# Phosphoinositide species in mouse liver compared with brain

Liver and brain from perfused 8-week-old male C57BL/6J mice were compared. Lipids were extracted and methylated. Supercritical fluid chromatography–tandem mass spectrometry then quantified phosphatidylinositol and its phosphorylated forms, distinguishing the regioisomers and the acyl chain composition of each species. The two organs differ in cell types and in the fatty acids available for building membrane lipids.

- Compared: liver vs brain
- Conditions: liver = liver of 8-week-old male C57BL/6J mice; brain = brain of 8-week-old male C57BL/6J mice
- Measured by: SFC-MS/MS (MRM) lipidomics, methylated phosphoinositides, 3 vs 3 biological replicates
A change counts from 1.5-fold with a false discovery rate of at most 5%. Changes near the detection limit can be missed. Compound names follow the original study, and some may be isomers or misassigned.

Of 131 compounds compared, 12 were higher and 49 lower in “liver” than in “brain”.

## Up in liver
- PI 40:4: 15×, 3/3 agree
- PIP2(3,5) 34:2: 11×, 3/3 agree
- PI 40:3: 6×, 3/3 agree
- PI 38:2: 5.2×, 3/3 agree
- PIP 34:2: 4.6×, 3/3 agree
- PI 40:5: 4.4×, 3/3 agree
- PI 38:3: 4.1×, 3/3 agree
- PIP3 40:7: 4.1×, 3/3 agree
- PIP2 34:2: 4×, 3/3 agree
- PIP2(3,4) 40:5: 3.5×, 3/3 agree
- PIP2(4,5) 34:2: 2.9×, 3/3 agree

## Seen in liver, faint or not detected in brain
- PI 36:2: 3/3 replicates

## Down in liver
- PIP2(3,5) 34:0: 69×, 3/3 agree
- PIP2(4,5) 34:0: 65×, 3/3 agree
- PIP2 36:0: 59×, 3/3 agree
- PIP2(4,5) 36:0: 56×, 3/3 agree
- PIP2(3,5) 36:0: 55×, 3/3 agree
- PIP2 36:1: 48×, 3/3 agree
- PIP2(4,5) 36:1: 44×, 3/3 agree
- PIP2(3,5) 36:1: 43×, 3/3 agree
- PIP2(3,5) 32:0: 43×, 3/3 agree
- PIP2 34:0: 36×, 3/3 agree
- PIP2(4,5) 32:0: 24×, 3/3 agree
- PIP2(3,5) 34:1: 22×, 3/3 agree
- PIP 36:1: 20×, 3/3 agree
- PIP2(4,5) 34:1: 18×, 3/3 agree
- PIP2 32:0: 17×, 3/3 agree
- PIP 34:0: 11×, 3/3 agree
- PIP2 34:1: 9.7×, 3/3 agree
- PIP 34:1: 8.5×, 3/3 agree
- PIP2(3,4) 38:5: 5.8×, 3/3 agree
- PIP2(4,5) 40:4: 5.7×, 3/3 agree
- PIP 36:0: 5.3×, 3/3 agree
- PIP2(3,5) 38:5: 5.3×, 3/3 agree
- PIP2(3,5) 32:1: 5.1×, 3/3 agree
- PIP2(3,5) 40:4: 5×, 3/3 agree
- PIP2(4,5) 40:3: 4.8×, 3/3 agree
- PIP2(4,5) 32:1: 4.6×, 3/3 agree
- PIP2(3,4) 40:4: 4.3×, 3/3 agree
- PIP2(4,5) 40:7: 3.9×, 3/3 agree
- PIP3 38:5: 3.9×, 3/3 agree
- PIP2(4,5) 36:4: 3.7×, 3/3 agree
- PIP2(4,5) 38:5: 3.6×, 3/3 agree
- PIP2(4,5) 38:2: 3.5×, 3/3 agree
- PIP2(3,5) 40:3: 3.4×, 3/3 agree
- PIP 36:4: 3.1×, 3/3 agree
- PIP2 32:1: 3×, 3/3 agree
- PIP2(3,5) 38:2: 2.8×, 3/3 agree
- PIP3 38:4: 2.8×, 3/3 agree
- PIP2(3,5) 36:4: 2.7×, 3/3 agree
- PIP2(4,5) 40:5: 2.5×, 3/3 agree
- PIP2(4,5) 36:2: 2.5×, 3/3 agree
- PIP 38:4: 2.4×, 3/3 agree
- PIP 40:4: 2.4×, 3/3 agree
- PIP2(4,5) 38:4: 2.3×, 3/3 agree
- PIP2(3,4) 38:2: 2.2×, 3/3 agree
- PIP2(3,4) 36:4: 2.2×, 3/3 agree
- PIP 38:5: 2×, 3/3 agree
- PIP2(3,4) 38:3: 1.9×, 3/3 agree
- PIP2(4,5) 38:6: 1.8×, 3/3 agree
- PIP 38:2: 1.8×, 3/3 agree

Brain has far more PIP2 species carrying saturated or monounsaturated chains, such as 34:0, 36:0 and 36:1, in both the 4,5- and 3,5-phosphate forms. Liver is richer in PI species with 38:2, 38:3 and 40:3 to 40:5 chains, and in species with 34:2 chains. Amounts of minor regioisomers such as PI(3,5)P2 are approximate.